# Mus musculus Pcbp3 Poly(rC)-binding protein 3

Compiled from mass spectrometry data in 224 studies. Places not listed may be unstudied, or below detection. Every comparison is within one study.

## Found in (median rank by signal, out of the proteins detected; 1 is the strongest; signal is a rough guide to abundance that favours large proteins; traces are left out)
- neural retina; no. 290 of 6200 (2 studies, 190 to 380)
- Neuro-2a cells; no. 380 of 5200 (4 studies, 210 to 430)
- retina; no. 310 of 3100 (15 studies, middle half 140 to 390)
- cone photoreceptors; no. 200 of 1100 (1 study)
- dorsal root ganglion; no. 580 of 7900 (3 studies, 470 to 590)
- rod photoreceptors; no. 260 of 1100 (1 study)
- olfactory bulb; no. 490 of 3600 (3 studies, 390 to 1100)
- nucleus accumbens; no. 850 of 5400 (1 study)
- NIH-3T3 cells; no. 900 of 5700 (3 studies, 240 to 2900)
- colon (Mus musculus with Citrobacter rodentium); no. 880 of 4700 (1 study)
- brainstem; no. 990 of 5000 (2 studies, 680 to 1300)
- round spermatids; no. 1200 of 6100 (2 studies, 560 to 1900)
- dentate gyrus granule cell layer; no. 1000 of 3700 (1 study)
- neuroblastoma tumor; no. 1600 of 8200 (2 studies, 1400 to 1800)
- cerebellum; no. 1400 of 5500 (9 studies, middle half 1300 to 1800)
- testis; no. 1600 of 5500 (8 studies, middle half 1200 to 2300)
- cortico-hippocampal neurons; no. 1300 of 3800 (1 study)
- peripheral nerve; no. 1300 of 2900 (1 study)
- hippocampal neurons; no. 2100 of 7300 (2 studies, 1100 to 3100)
- thalamus; no. 2400 of 8800 (1 study)
- cortex; no. 1900 of 5400 (2 studies, 1500 to 2300)
- pancreatic islets; no. 2300 of 7200 (4 studies, 1800 to 3200)
- hippocampal CA pyramidal cell layer; no. 1700 of 3800 (1 study)
- primary neurons; no. 2700 of 9200 (1 study)
- hypothalamus; no. 2300 of 6200 (4 studies, 1800 to 2500)
- cerebral cortex; no. 2400 of 6600 (9 studies, middle half 2300 to 3000)
- brain; no. 2200 of 5400 (28 studies, middle half 1700 to 3000)
- Th17 cells; no. 1700 of 3100 (1 study)
- dentate gyrus; no. 2100 of 4700 (1 study)
- cortical cultures (Mus musculus with Human alphaherpesvirus 1); no. 2100 of 4100 (1 study)
- forebrain excitatory neurons; no. 2200 of 4700 (1 study)
- NSC-34 cells; no. 2700 of 6300 (1 study)
- cultured hippocampal neurons; no. 2200 of 4400 (1 study)
- cortical cultures; no. 2200 of 4200 (1 study)
- hippocampus; no. 2500 of 5000 (28 studies, middle half 2200 to 2800)
- spinal cord; no. 2000 of 3400 (4 studies, 1400 to 2400)
- cortical neurons; no. 2800 of 6000 (5 studies, 1700 to 3600)
- astrocytes; no. 3000 of 6800 (2 studies, 1900 to 4200)
- lung tumor; no. 2500 of 4400 (1 study)
- cortical GFP-negative cells; no. 2300 of 3900 (2 studies, 1500 to 3100)
- striatum; no. 3000 of 6100 (6 studies, 830 to 4700)
- prefrontal cortex; no. 3000 of 6200 (3 studies, 2200 to 3300)
- sciatic nerve; no. 2600 of 4500 (3 studies, 1900 to 4000)
- bEnd.3 cells; no. 2900 of 5300 (2 studies, 2600 to 3100)
- oocytes; no. 2800 of 4800 (2 studies, 2400 to 3200)
- frontal cortex; no. 2600 of 4200 (3 studies, 940 to 2700)
- forebrain; no. 3500 of 7600 (1 study)
- microglia; no. 3700 of 8000 (2 studies, 3200 to 4100)
- GT1-7 cells; no. 2500 of 3700 (1 study)
- ovary; no. 3800 of 7900 (1 study)
- kidney glomerulus; no. 4000 of 8800 (1 study)
- muscle stem cells; no. 3300 of 5900 (2 studies, 3200 to 3400)
- glomerulus; no. 3600 of 6300 (3 studies, 2200 to 3600)
- lung; no. 4100 of 8200 (6 studies, 3600 to 5700)
- spleen; no. 4300 of 8700 (2 studies, 2700 to 5800)
- kidney; no. 3800 of 6800 (7 studies, 2600 to 4600)
- mIMCD3 cells; no. 3400 of 5400 (1 study)
- embryonic stem cells; no. 3600 of 6000 (6 studies, 290 to 5200)
- embryonic cerebral cortex; no. 3700 of 6200 (2 studies, 3400 to 3900)
- primary myoblasts; no. 3600 of 6000 (1 study)
- brain endothelial cells; no. 3800 of 6400 (2 studies, 3500 to 4200)
- neocortex; no. 3500 of 5100 (1 study)
- embryo head; no. 4200 of 7400 (1 study)
- pluripotent stem cells; no. 4100 of 7000 (1 study)
- MIN6 cells; no. 4500 of 8300 (1 study)
- CD4+ T cells; no. 4400 of 7100 (1 study)
- stomach; no. 4700 of 8000 (2 studies, 4500 to 4900)
- spermatocytes; no. 4500 of 7000 (1 study)
- C2C12 cells; no. 4700 of 7200 (1 study)
- kidney tubules; no. 4500 of 6600 (1 study)
- lung fibroblasts; no. 4700 of 7100 (1 study)
- thymus; no. 5100 of 8000 (1 study)
- spermatogonia; no. 4900 of 7300 (1 study)
- embryonic fibroblasts; no. 5000 of 7300 (6 studies, 3200 to 6200)
- glomeruli; no. 5900 of 9700 (1 study)
- visceral adipose tissue; no. 5700 of 8700 (1 study)
- subcutaneous adipose tissue; no. 5800 of 8700 (1 study)

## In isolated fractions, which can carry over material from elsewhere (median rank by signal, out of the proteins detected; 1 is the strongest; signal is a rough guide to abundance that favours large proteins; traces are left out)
- retina, membranes; no. 170 of 2600 (2 studies, 150 to 200)
- Neuro-2a cells, insoluble fraction; no. 160 of 800 (1 study)
- brain, nucleus; no. 450 of 3100 (1 study)
- pachytene/diplotene/diakinesis spermatocytes, chromatin; no. 420 of 2000 (1 study)
- retina outer nuclear layer, outer nuclear layer; no. 630 of 3200 (1 study)
- striatum, synaptosomes; no. 1100 of 7800 (1 study)
- forebrain excitatory neurons, nucleus; no. 610 of 2100 (1 study)
- cortical neuron soma, soma; no. 1300 of 5800 (1 study)
- cerebral cortex, cytosol; no. 2000 of 8200 (1 study)
- hippocampus, cytosol; no. 2100 of 7800 (1 study)

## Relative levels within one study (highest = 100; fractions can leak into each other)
- brain 100, kidney 34, liver 16
- brain 100, lung 40, kidney 31, gonadal adipose tissue 28, down to stomach 20
- dorsal root ganglion 100, dorsal spinal cord 15, sciatic nerve 8
- fractions of neural stem cells: nucleus 100, cytosol 44, whole 42
- olfactory bulb 100, cerebellum 46, tectum 24, frontal cortex 23, down to septum 18

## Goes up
- Compound 27 Elovl1 inhibitor (7 days) vs vehicle, in membrane fraction of bone marrow cells from INR leukemic mice co-cultured with bone marrow endothelial cells: 1.8x (n=3)
- T-cadherin siRNA vs control siRNA, in C2C12 mouse myotubes: 1.8x (n=4)
- 72 h of epiblast-like cell induction vs untreated, in mouse embryonic stem cells (E14TG2a) differentiated towards epiblast-like cells: 1.6x (n=4)
- Foxn1 overexpression vs GFP control, both in normoxia, in cultured mouse keratinocytes co-cultured with dermal fibroblasts: 7.4x
- 30% caloric restriction vs ad libitum feeding, both with vehicle, in kidney of adult male C57Bl6 mice: quantified only in restriction + vehicle (n=5)
- hepatocyte Tsc1 knockout vs wild type, in livers of adult female mice after 24 h fasting: 1.4x (n=4)
- hepatocyte Tsc1 knockout with RagA GTP vs wild type, in livers of adult female mice after 24 h fasting: 1.8x (n=4)
- P0 vs E17, in neocortex lysate of CD-1 mice: 1.5x (n=3)
- zygotene vs leptotene spermatocytes, in sorted male germ cells from mouse testis: 1.7x (n=3)

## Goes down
- activated vs naive, in primary B cells from mouse lymph nodes: 2.6x (n=3)
- anti-CD40 + IL-4 (40 h) vs naive, in B cells purified from lymph nodes of adult C57BL/6 mice: 2x (n=3)
- anti-IgM + anti-CD40 (40 h) vs naive, in B cells purified from lymph nodes of adult C57BL/6 mice: 1.6x (n=3)
- anti-IgM + anti-CD40 + IL-4 (40 h) vs naive, in B cells purified from lymph nodes of adult C57BL/6 mice: 2.1x (n=3)
- anti-IgM + IL-4 (40 h) vs naive, in B cells purified from lymph nodes of adult C57BL/6 mice: 1.8x (n=3)
- GATA-2 -77 enhancer mutant vs wild type, in FACS-sorted blood progenitor cells from mice: 1.7x (n=3)
- CD3/CD28 activation for 24 h vs non-stimulated, empty vector, in primary CD4+ T cells from mice transduced with an empty vector: 1.7x (n=4)
- CD3/CD28 activation for 48 h vs non-stimulated, empty vector, in primary CD4+ T cells from mice transduced with an empty vector: 2.6x (n=4)
- 48 h vs 0 h, in mouse embryonic stem cell-derived gastruloids: 1.8x (n=3)
- beta-cell Vps41 knockout vs floxed control, in pancreatic islets of female mice: 1.8x (n=3)
- human aromatase overexpression (AROM+) vs wild type, in testis of 11-month-old male mice: 1.6x (n=3)
- NHWD870 (4 mg/kg, 3 weeks) vs untreated, in testis of six-week-old male C57 mice: 1.3x (n=3)

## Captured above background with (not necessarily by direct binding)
- UV cross-linked vs non-cross-linked, wild type, in RNA-bound peptides from brain cells of 12-week-old wild-type and R6/2 Huntington's disease model mice: 53x (n=5)
- UV cross-linked vs non-cross-linked, R6/2 model, in RNA-bound peptides from brain cells of 12-week-old wild-type and R6/2 Huntington's disease model mice: 47x (n=5)
- TUBA4A pull-down vs GFP alone, in affinity pull-downs from cultured mouse cells: 3x (n=8)
- Advillin-Cre TurboID vs Cre-negative control, both given biotin water, in streptavidin pull-downs from L3-L5 dorsal root ganglia of adult mice fed biotin water: 5.1x (n=8)
- CLOCK pull-down vs IgG control, ZT7, in chromatin immunoprecipitates from formaldehyde-crosslinked lung of C57BL/6N mice: quantified only in CLOCK ZT7 (n=3)
- wild-type SFPQ pull-down vs empty vector, in co-immunoprecipitations from mouse N2A cells expressing HA-tagged human SFPQ variants or empty vector: 5.3x (n=4)
- altSFPQ pull-down vs empty vector, in co-immunoprecipitations from mouse N2A cells expressing HA-tagged human SFPQ variants or empty vector: 4.9x (n=4)
- NLS-truncated SFPQ pull-down vs empty vector, in co-immunoprecipitations from mouse N2A cells expressing HA-tagged human SFPQ variants or empty vector: 4.2x (n=4)
- wild-type SFPQ pull-down vs empty vector, both under oxidative stress, in co-immunoprecipitations from mouse N2A cells expressing HA-tagged human SFPQ variants or empty vector: 2.7x (n=4); this study has 2 more such comparisons

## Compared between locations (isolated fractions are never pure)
- cerebellum vs frontal cortex, in Mus musculus: 1.9x higher (n=8)
- GFP-positive interneurons vs GFP-negative cells, both from sham mice, in Mus musculus: 3.3x higher (n=6)
- GFP-positive interneurons vs GFP-negative cells, both sham, in Mus musculus: 3.1x higher (n=6)
- dentate gyrus granule cells vs CA pyramidal cells, in Mus musculus: 2.4x higher (n=2)
- dorsal spinal cord vs dorsal root ganglia, in Mus musculus: 6.5x lower (n=6)
- kidney vs brain, in Mus musculus: 3x lower (n=2)
- kidney vs liver, ZT7, in Mus musculus nuclear extract: quantified only in Kidney ZT7 (n=3)
- liver vs brain, in Mus musculus: 6.4x lower (n=2)
- nucleus vs whole cell input, in mouse neural stem cells: 2.4x higher (n=4)
- nucleus vs cytosol, in mouse neural stem cells: 2.3x higher (n=4)
- outer nuclear layer vs photoreceptor segments, in control mice, in Mus musculus: 1.8x higher (n=6)